Amuc_0744, Phospho-2-dehydro-3-deoxyheptonate aldolase, Akkermansia muciniphila

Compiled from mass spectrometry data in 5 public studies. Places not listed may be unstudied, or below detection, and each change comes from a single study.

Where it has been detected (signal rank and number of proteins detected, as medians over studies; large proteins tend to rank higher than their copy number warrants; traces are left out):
* cultured cells: rank 300 of 710 (3 studies, 250 to 310)
* feces (Mus musculus with Bacteroides caecimuris with Akkermansia muciniphila): rank 2400 of 3900 (1 study)

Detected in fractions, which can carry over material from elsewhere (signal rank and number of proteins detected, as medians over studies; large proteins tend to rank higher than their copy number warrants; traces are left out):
* cultured cells, extracellular vesicles: rank 110 of 1200 (1 study)
* cultured cells, EV-free supernatant: rank 240 of 1000 (1 study)

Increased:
* added Akkermansia muciniphila vs Bacteroides caecimuris alone, in control mice — feces of gnotobiotic mice colonized with Bacteroides caecimuris — quantified only in wild type, +Akkermansia (n=6)
* added Akkermansia muciniphila vs Bacteroides caecimuris alone, in Hsp60-deleted mice — feces of gnotobiotic mice colonized with Bacteroides caecimuris — quantified only in Hsp60 deletion, +Akkermansia (n=6)